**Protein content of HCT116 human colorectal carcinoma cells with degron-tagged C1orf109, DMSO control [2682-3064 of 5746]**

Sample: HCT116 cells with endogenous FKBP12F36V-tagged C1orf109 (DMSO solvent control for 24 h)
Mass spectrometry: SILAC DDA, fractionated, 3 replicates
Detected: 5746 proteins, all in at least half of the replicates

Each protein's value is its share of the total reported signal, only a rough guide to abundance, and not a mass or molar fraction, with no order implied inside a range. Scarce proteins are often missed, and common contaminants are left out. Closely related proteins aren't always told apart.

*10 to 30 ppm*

| symbol | name |
| --- | --- |
| AAK1 | AP2-associated protein kinase 1 |
| ABCC4 | ATP-binding cassette sub-family C member 4 |
| ACSS2 | Acetyl-coenzyme A synthetase, cytoplasmic |
| ACYP1 | Acylphosphatase-1 |
| ADA | Adenosine deaminase |
| ADAMTS5 | A disintegrin and metalloproteinase with thrombospondin motifs 5 |
| AHCYL1 | S-adenosylhomocysteine hydrolase-like protein 1 |
| AKAP9 | A-kinase anchor protein 9 |
| ALDH6A1 | Methylmalonate-semialdehyde/malonate-semialdehyde dehydrogenase [acylating], mitochondrial |
| APLP2 | Amyloid beta precursor like protein 2 |
| ARF6 | ADP-ribosylation factor 6 |
| ARHGAP17 | Rho GTPase-activating protein 17 |
| ARL1 | ADP-ribosylation factor-like protein 1 |
| ARMC10 | Armadillo repeat-containing protein 10 |
| ARMCX3 | Armadillo repeat-containing X-linked protein 3 |
| ARPC5 | Actin-related protein 2/3 complex subunit 5 |
| ARPC5L | Actin-related protein 2/3 complex subunit 5-like protein |
| ASCC1 | Activating signal cointegrator 1 complex subunit 1 |
| ASPSCR1 | Tether containing UBX domain for GLUT4 |
| ATP6AP1 | V-type proton ATPase subunit S1 |
| ATP6AP2 | Renin receptor |
| ATP6V1F | V-type proton ATPase subunit F |
| AUH | Methylglutaconyl-CoA hydratase, mitochondrial |
| AUP1 | Lipid droplet-regulating VLDL assembly factor AUP1 |
| BAG5 | BAG family molecular chaperone regulator 5 |
| BPHL | Serine hydrolase BPHL |
| BPNT2 | Golgi-resident adenosine 3',5'-bisphosphate 3'-phosphatase |
| BPTF | Nucleosome-remodeling factor subunit BPTF |
| BRAT1 | Integrator complex assembly factor BRAT1 |
| BRK1 | Protein BRICK1 |
| BTAF1 | TATA-binding protein-associated factor 172 |
| C8orf82 | UPF0598 protein C8orf82 |
| CALB2 | Calretinin |
| CARS2 | Probable cysteine--tRNA ligase, mitochondrial |
| CASP8 | Caspase-8 |
| CAV2 | Caveolin-2 |
| CBFB | Core-binding factor subunit beta |
| CBL | E3 ubiquitin-protein ligase CBL |
| CBX8 | Chromobox protein homolog 8 |
| CCDC71L | Coiled-coil domain-containing protein 71L |
| CCS | Copper chaperone for superoxide dismutase |
| CD46 | Membrane cofactor protein |
| CD47 | Leukocyte surface antigen CD47 |
| CD58 | Lymphocyte function-associated antigen 3 |
| CD63 | CD63 antigen |
| CDKN2AIP | CDKN2A-interacting protein |
| CERS6 | Ceramide synthase 6 |
| CFDP1 | Craniofacial development protein 1 |
| CHD7 | Chromodomain-helicase-DNA-binding protein 7 |
| CHMP6 | Charged multivesicular body protein 6 |
| CHTF18 | Chromosome transmission fidelity protein 18 homolog |
| CIAO1 | Probable cytosolic iron-sulfur protein assembly protein CIAO1 |
| CLMN | Calmin |
| CLNS1A | Methylosome subunit pICln |
| CLU | Clusterin |
| CMSS1 | Protein CMSS1 |
| CNOT3 | CCR4-NOT transcription complex subunit 3 |
| CNOT9 | CCR4-NOT transcription complex subunit 9 |
| CNPY3 | Protein canopy homolog 3 |
| COA7 | Cytochrome c oxidase assembly factor 7 |
| COASY | Bifunctional coenzyme A synthase |
| COG1 | Conserved oligomeric Golgi complex subunit 1 |
| COG5 | Conserved oligomeric Golgi complex subunit 5 |
| COL17A1 | Collagen alpha-1(XVII) chain |
| COL6A1 | Collagen alpha-1(VI) chain |
| COPG2 | Coatomer subunit gamma-2 |
| COQ9 | Ubiquinone biosynthesis protein COQ9, mitochondrial |
| COX7B | Cytochrome c oxidase subunit 7B, mitochondrial |
| CRAT | Carnitine O-acetyltransferase |
| CRLF3 | Cytokine receptor-like factor 3 |
| CRNKL1 | Crooked neck-like protein 1 |
| CRYBG1 | Beta/gamma crystallin domain-containing protein 1 |
| CSTF3 | Cleavage stimulation factor subunit 3 |
| CTCF | Transcriptional repressor CTCF |
| CTH | Cystathionine gamma-lyase |
| CTR9 | RNA polymerase-associated protein CTR9 homolog |
| CUTC | Copper homeostasis protein cutC homolog |
| CUX1 | Protein CASP |
| CWC22 | Pre-mRNA-splicing factor CWC22 homolog |
| CYB5A | Cytochrome b5 |
| CYP2S1 | Cytochrome P450 2S1 |
| DCAF11 | DDB1- and CUL4-associated factor 11 |
| DDAH1 | N(G),N(G)-dimethylarginine dimethylaminohydrolase 1 |
| DDAH2 | Putative hydrolase DDAH2 |
| DDR1 | Epithelial discoidin domain-containing receptor 1 |
| DDX28 | Probable ATP-dependent RNA helicase DDX28 |
| DDX41 | Probable ATP-dependent RNA helicase DDX41 |
| DDX51 | ATP-dependent RNA helicase DDX51 |
| DDX55 | ATP-dependent RNA helicase DDX55 |
| DEF6 | Differentially expressed in FDCP 6 homolog |
| DERL1 | Derlin-1 |
| DGKA | Diacylglycerol kinase alpha |
| DIS3L2 | DIS3-like exonuclease 2 |
| DLGAP4 | Disks large-associated protein 4 |
| DNAJB12 | DnaJ homolog subfamily B member 12 |
| DNAJC1 | DnaJ homolog subfamily C member 1 |
| DNAJC2 | DnaJ homolog subfamily C member 2 |
| DPF2 | Zinc finger protein ubi-d4 |
| DPP9 | Dipeptidyl peptidase 9 |
| DTD1 | D-aminoacyl-tRNA deacylase 1 |
| DUS2 | tRNA-dihydrouridine(20) synthase [NAD(P)+]-like |
| DUSP12 | Dual specificity protein phosphatase 12 |
| DUSP23 | Dual specificity protein phosphatase 23 |
| EBP | 3-beta-hydroxysteroid-Delta(8),Delta(7)-isomerase |
| EFL1 | Elongation factor-like GTPase 1 |
| EIF2B5 | Translation initiation factor eIF2B subunit epsilon |
| ELOA | Elongin-A |
| ELP3 | Elongator complex protein 3 |
| EMC8 | ER membrane protein complex subunit 8 |
| ERGIC2 | Endoplasmic reticulum-Golgi intermediate compartment protein 2 |
| ERI1 | 3'-5' exoribonuclease 1 |
| ERICH5 | Glutamate-rich protein 5 |
| ESPN | Espin |
| ETFDH | Electron transfer flavoprotein-ubiquinone oxidoreductase, mitochondrial |
| EXD2 | Exonuclease 3'-5' domain-containing protein 2 |
| EXOC4 | Exocyst complex component 4 |
| EXOSC8 | Exosome complex component RRP43 |
| EXOSC9 | Exosome complex component RRP45 |
| FAHD2A/FAHD2B | Oxaloacetate tautomerase FAHD2A, mitochondrial |
| FAM107B | Protein FAM107B |
| FAM114A2 | Protein FAM114A2 |
| FAM169A | Soluble lamin-associated protein of 75 kDa |
| FAR1 | Fatty acyl-CoA reductase 1 |
| FAS | Tumor necrosis factor receptor superfamily member 6 |
| FASTKD2 | FAST kinase domain-containing protein 2, mitochondrial |
| FKBP8 | Peptidyl-prolyl cis-trans isomerase FKBP8 |
| FLOT1 | Flotillin-1 |
| FLYWCH2 | FLYWCH family member 2 |
| FN3KRP | Ketosamine-3-kinase |
| FOXK2 | Forkhead box protein K2 |
| FUCA2 | Plasma alpha-L-fucosidase |
| FXN | Frataxin, mitochondrial |
| FXR2 | RNA-binding protein FXR2 |
| GADD45GIP1 | Large ribosomal subunit protein mL64 |
| GDPD1 | Lysophospholipase D GDPD1 |
| GET4 | Golgi to ER traffic protein 4 homolog |
| GIT1 | ARF GTPase-activating protein GIT1 |
| GLRX | Glutaredoxin-1 |
| GNPDA1 | Glucosamine-6-phosphate deaminase 1 |
| GOLPH3 | Golgi phosphoprotein 3 |
| GPKOW | G-patch domain and KOW motifs-containing protein |
| GRN | Progranulin |
| GTF3C2 | General transcription factor 3C polypeptide 2 |
| GTF3C3 | General transcription factor 3C polypeptide 3 |
| GTPBP10 | GTP-binding protein 10 |
| GTSF1 | Gametocyte-specific factor 1 |
| HACD2 | Very-long-chain (3R)-3-hydroxyacyl-CoA dehydratase 2 |
| HDDC2 | 5'-deoxynucleotidase HDDC2 |
| HDHD3 | Haloacid dehalogenase-like hydrolase domain-containing protein 3 |
| HERC2 | E3 ubiquitin-protein ligase HERC2 |
| HGH1 | Protein HGH1 homolog |
| HIKESHI | Protein Hikeshi |
| HIP1 | Huntingtin-interacting protein 1 |
| HLTF | Helicase-like transcription factor |
| HPF1 | Histone PARylation factor 1 |
| HS1BP3 | HCLS1-binding protein 3 |
| HSDL1 | Inactive hydroxysteroid dehydrogenase-like protein 1 |
| IFITM3 | Interferon-induced transmembrane protein 3 |
| IKBIP | Inhibitor of nuclear factor kappa-B kinase-interacting protein |
| INTS10 | Integrator complex subunit 10 |
| INTS4 | Integrator complex subunit 4 |
| IRGQ | Immunity-related GTPase family Q protein |
| ITPA | Inosine triphosphate pyrophosphatase |
| KIF11 | Kinesin-like protein KIF11 |
| KYAT3 | Kynurenine--oxoglutarate transaminase 3 |
| LAS1L | Ribosomal biogenesis protein LAS1L |
| LLGL1 | Lethal(2) giant larvae protein homolog 1 |
| LRRC40 | Leucine-rich repeat-containing protein 40 |
| LRRC57 | Leucine-rich repeat-containing protein 57 |
| LSM12 | Protein LSM12 |
| M0QYT0 | RRM domain-containing protein |
| MAGI1 | Membrane-associated guanylate kinase, WW and PDZ domain-containing protein 1 |
| MAK16 | Protein MAK16 homolog |
| MAP1B | Microtubule-associated protein 1B |
| MAP2K3 | Dual specificity mitogen-activated protein kinase kinase 3 |
| MAP2K4 | Dual specificity mitogen-activated protein kinase kinase 4 |
| MBOAT7 | Membrane-bound acylglycerophosphatidylinositol O-acyltransferase MBOAT7 |
| MCAM | Cell surface glycoprotein MUC18 |
| MCU | Calcium uniporter protein, mitochondrial |
| MECR | Enoyl-[acyl-carrier-protein] reductase, mitochondrial |
| MELTF | Melanotransferrin |
| METTL15 | 12S rRNA N(4)-cytidine methyltransferase METTL15 |
| MFSD10 | Major facilitator superfamily domain-containing protein 10 |
| MICA | MHC class I polypeptide-related sequence A |
| MID1 | E3 ubiquitin-protein ligase Midline-1 |
| MPI | Mannose-6-phosphate isomerase |
| MPZL1 | Myelin protein zero-like protein 1 |
| MRM1 | rRNA methyltransferase 1, mitochondrial |
| MRM3 | rRNA methyltransferase 3, mitochondrial |
| MRPL23 | Large ribosomal subunit protein uL23m |
| MRPL27 | Large ribosomal subunit protein bL27m |
| MRPL41 | Large ribosomal subunit protein mL41 |
| MRPL55 | Large ribosomal subunit protein mL55 |
| MRPS12 | Small ribosomal subunit protein uS12m |
| MRPS15 | Small ribosomal subunit protein uS15m |
| MRPS17 | Small ribosomal subunit protein uS17m |
| MRPS21 | Small ribosomal subunit protein bS21m |
| MRPS30 | Large ribosomal subunit protein mL65 |
| MT-ATP8 | ATP synthase F(0) complex subunit 8 |
| MT-CO3 | Cytochrome c oxidase subunit 3 |
| MTERF3 | Transcription termination factor 3, mitochondrial |
| MTHFS | 5-formyltetrahydrofolate cyclo-ligase |
| MTX3 | Metaxin-3 |
| MXRA7 | Matrix-remodeling-associated protein 7 |
| MYADM | Myeloid-associated differentiation marker |
| NAPA | Alpha-soluble NSF attachment protein |
| NCAPG | Condensin complex subunit 3 |
| NCOA5 | Nuclear receptor coactivator 5 |
| NDC1 | Nucleoporin NDC1 |
| NDUFB11 | NADH dehydrogenase [ubiquinone] 1 beta subcomplex subunit 11, mitochondrial |
| NDUFS7 | NADH dehydrogenase [ubiquinone] iron-sulfur protein 7, mitochondrial |
| NFXL1 | NF-X1-type zinc finger protein NFXL1 |
| NFYC | Nuclear transcription factor Y subunit gamma |
| NHSL3 | NHS-like protein 3 |
| NIP7 | 60S ribosome subunit biogenesis protein NIP7 homolog |
| NOM1 | Nucleolar MIF4G domain-containing protein 1 |
| NOP9 | Nucleolar protein 9 |
| NOTCH2 | Neurogenic locus notch homolog protein 2 |
| NPC1 | NPC intracellular cholesterol transporter 1 |
| NSUN4 | 5-cytosine rRNA methyltransferase NSUN4 |
| NT5C3A | Cytosolic 5'-nucleotidase 3A |
| NTPCR | Cancer-related nucleoside-triphosphatase |
| NUBP1 | Cytosolic Fe-S cluster assembly factor NUBP1 |
| NUBP2 | Cytosolic Fe-S cluster assembly factor NUBP2 |
| NUDT19 | Acyl-coenzyme A diphosphatase NUDT19 |
| NUP37 | Nucleoporin Nup37 |
| NUP88 | Nuclear pore complex protein Nup88 |
| OAS3 | 2'-5'-oligoadenylate synthase 3 |
| OGFOD1 | Prolyl 3-hydroxylase OGFOD1 |
| ORC2 | Origin recognition complex subunit 2 |
| ORC3 | Origin recognition complex subunit 3 |
| OS9 | Protein OS-9 |
| OSTF1 | Osteoclast-stimulating factor 1 |
| OTUD6B | Deubiquitinase OTUD6B |
| P4HA2 | Prolyl 4-hydroxylase subunit alpha-2 |
| PABIR2 | PABIR family member 2 |
| PAK4 | Serine/threonine-protein kinase PAK 4 |
| PAXBP1 | PAX3- and PAX7-binding protein 1 |
| PCM1 | Pericentriolar material 1 protein |
| PDLIM2 | PDZ and LIM domain protein 2 |
| PEF1 | Peflin |
| PEX11B | Peroxisomal membrane protein 11B |
| PHF3 | PHD finger protein 3 |
| PHIP | PH-interacting protein |
| PHLDB2 | Pleckstrin homology-like domain family B member 2 |
| PHPT1 | 14 kDa phosphohistidine phosphatase |
| PIH1D1 | PIH1 domain-containing protein 1 |
| PIK3C2A | Phosphatidylinositol 4-phosphate 3-kinase C2 domain-containing subunit alpha |
| PNO1 | RNA-binding protein PNO1 |
| PODXL | Podocalyxin |
| POLR1B | DNA-directed RNA polymerase I subunit RPA2 |
| POLR1D | DNA-directed RNA polymerases I and III subunit RPAC2 |
| POLR2C | DNA-directed RNA polymerase II subunit RPB3 |
| POLR2G | DNA-directed RNA polymerase II subunit RPB7 |
| POLR2J/POLR2J3/POLR2J2 | DNA-directed RNA polymerase II subunit RPB11-a |
| POLR2L | DNA-directed RNA polymerases I, II, and III subunit RPABC5 |
| POM121C/POM121 | Nuclear envelope pore membrane protein POM 121C |
| PON2 | Serum paraoxonase/arylesterase 2 |
| PPM1A | Protein phosphatase 1A |
| PPP1R14B | Protein phosphatase 1 regulatory subunit 14B |
| PPP2R1B | Serine/threonine-protein phosphatase 2A 65 kDa regulatory subunit A beta isoform |
| PPP2R5E | Serine/threonine-protein phosphatase 2A 56 kDa regulatory subunit epsilon isoform |
| PPP4R1 | Serine/threonine-protein phosphatase 4 regulatory subunit 1 |
| PPP4R3B | Serine/threonine-protein phosphatase 4 regulatory subunit 3B |
| PPT1 | Palmitoyl-protein thioesterase 1 |
| PPWD1 | Peptidylprolyl isomerase domain and WD repeat-containing protein 1 |
| PRKAA1 | 5'-AMP-activated protein kinase catalytic subunit alpha-1 |
| PROCR | Endothelial protein C receptor |
| PRPF38B | Pre-mRNA-splicing factor 38B |
| PRRC1 | Protein PRRC1 |
| PRRC2B | Protein PRRC2B |
| PTPMT1 | Phosphatidylglycerophosphatase and protein-tyrosine phosphatase 1 |
| PTPN12 | Tyrosine-protein phosphatase non-receptor type 12 |
| PVR | Poliovirus receptor |
| PYCR3 | Pyrroline-5-carboxylate reductase 3 |
| QRICH1 | Transcriptional regulator QRICH1 |
| QSOX2 | Sulfhydryl oxidase 2 |
| RAD50 | DNA repair protein RAD50 |
| RAI14 | Ankycorbin |
| RAMAC/RAMACL | RNA guanine-N7 methyltransferase activating subunit |
| RANBP9 | Ran-binding protein 9 |
| RBFOX2/RBFOX1 | RNA binding protein fox-1 homolog 2 |
| RBM19 | Probable RNA-binding protein 19 |
| RBM27 | RNA-binding protein 27 |
| RER1 | Protein RER1 |
| RHEB | GTP-binding protein Rheb |
| RHPN2 | Rhophilin-2 |
| RLIG1 | RNA ligase 1 |
| RNF213 | E3 ubiquitin-protein ligase RNF213 |
| RNF214 | RING finger protein 214 |
| RP2 | Protein XRP2 |
| RPE | Ribulose-phosphate 3-epimerase |
| RPS6KB1 | Ribosomal protein S6 kinase beta-1 |
| RRM2B | Ribonucleoside-diphosphate reductase subunit M2 B |
| RSRC1 | Serine/Arginine-related protein 53 |
| RTKN | Rhotekin |
| SAAL1 | Protein SAAL1 |
| SARG | Specifically androgen-regulated gene protein |
| SCLY | Selenocysteine lyase |
| SCRN2 | Secernin-2 |
| SDCBP | Syntenin-1 |
| SDF2 | Stromal cell-derived factor 2 |
| SEC24A | Protein transport protein Sec24A |
| SEC61G | Protein transport protein Sec61 subunit gamma |
| SEL1L | Protein sel-1 homolog 1 |
| SETX | Probable helicase senataxin |
| SFSWAP | Splicing factor, suppressor of white-apricot homolog |
| SHOC2 | Leucine-rich repeat protein SHOC-2 |
| SLC25A20 | Mitochondrial carnitine/acylcarnitine carrier protein |
| SLC25A4 | ADP/ATP translocase 1 |
| SLC44A1 | Choline transporter-like protein 1 |
| SLC7A1 | High affinity cationic amino acid transporter 1 |
| SMPD4 | Sphingomyelin phosphodiesterase 4 |
| SMPDL3B | Acid sphingomyelinase-like phosphodiesterase 3b |
| SNTB2 | Beta-2-syntrophin |
| SPCS1 | Signal peptidase complex subunit 1 |
| SPECC1 | Cytospin-B |
| SPINT2 | Kunitz-type protease inhibitor 2 |
| SRGAP1 | SLIT-ROBO Rho GTPase-activating protein 1 |
| SSU72 | RNA polymerase II subunit A C-terminal domain phosphatase SSU72 |
| STAM2 | Signal transducing adapter molecule 2 |
| STAMBP | STAM-binding protein |
| STAU2 | Double-stranded RNA-binding protein Staufen homolog 2 |
| STK10 | Serine/threonine-protein kinase 10 |
| STRN4 | Striatin-4 |
| STX5 | Syntaxin-5 |
| STX8 | Syntaxin-8 |
| STXBP1 | Syntaxin-binding protein 1 |
| SUGP1 | SURP and G-patch domain-containing protein 1 |
| SUOX | Sulfite oxidase, mitochondrial |
| SURF1 | Surfeit locus protein 1 |
| SURF4 | Surfeit locus protein 4 |
| SVIL | Supervillin |
| SWAP70 | Switch-associated protein 70 |
| SYNGR2 | Synaptogyrin-2 |
| SYT1 | Synaptotagmin-1 |
| TBC1D15 | TBC1 domain family member 15 |
| THOC1 | THO complex subunit 1 |
| THOC3 | THO complex subunit 3 |
| THOC6 | THO complex subunit 6 |
| THYN1 | Thymocyte nuclear protein 1 |
| TIMELESS | Protein timeless homolog |
| TIMMDC1 | Complex I assembly factor TIMMDC1, mitochondrial |
| TIMP1 | Metalloproteinase inhibitor 1 |
| TMED5 | Transmembrane emp24 domain-containing protein 5 |
| TMEM263 | Transmembrane protein 263 |
| TMEM30A | Cell cycle control protein 50A |
| TMEM87A | Transmembrane protein 87A |
| TMF1 | TATA element modulatory factor |
| TMTC3 | Protein O-mannosyl-transferase TMTC3 |
| TMX2 | Thioredoxin-related transmembrane protein 2 |
| TOM1L1 | TOM1-like protein 1 |
| TOX4 | TOX high mobility group box family member 4 |
| TPD52L1 | Tumor protein D53 |
| TPX2 | Targeting protein for Xklp2 |
| TRIM23 | E3 ubiquitin-protein ligase TRIM23 |
| TRIP11 | Thyroid receptor-interacting protein 11 |
| TRRAP | Transformation/transcription domain-associated protein |
| TSPYL1 | Testis-specific Y-encoded-like protein 1 |
| TTC4 | Tetratricopeptide repeat protein 4 |
| TTI1 | TELO2-interacting protein 1 homolog |
| TUBG1/TUBG2 | Tubulin gamma-1 chain |
| TXNL4A | Thioredoxin-like protein 4A |
| UAP1 | UDP-N-acetylhexosamine pyrophosphorylase |
| UBA5 | Ubiquitin-like modifier-activating enzyme 5 |
| UBAC2 | Ubiquitin-associated domain-containing protein 2 |
| UBE3C | Ubiquitin-protein ligase E3C |
| UBE4A | Ubiquitin conjugation factor E4 A |
| UPF2 | Regulator of nonsense transcripts 2 |
| USP19 | Ubiquitin carboxyl-terminal hydrolase 19 |
| USP8 | Ubiquitin carboxyl-terminal hydrolase 8 |
| VTI1B | Vesicle transport through interaction with t-SNAREs homolog 1B |
| WDFY1 | WD repeat and FYVE domain-containing protein 1 |
| WDR75 | WD repeat-containing protein 75 |
| WFS1 | Wolframin |
| XPC | DNA repair protein complementing XP-C cells |
| XPNPEP3 | Xaa-Pro aminopeptidase 3 |
| YRDC | Threonylcarbamoyl-AMP synthase |
| YTHDC1 | YTH domain-containing protein 1 |
| ZC3HC1 | Zinc finger C3HC-type protein 1 |
| ZFP91 | E3 ubiquitin-protein ligase ZFP91 |
| ZNF512 | Zinc finger protein 512 |
| ZNF687 | Zinc finger protein 687 |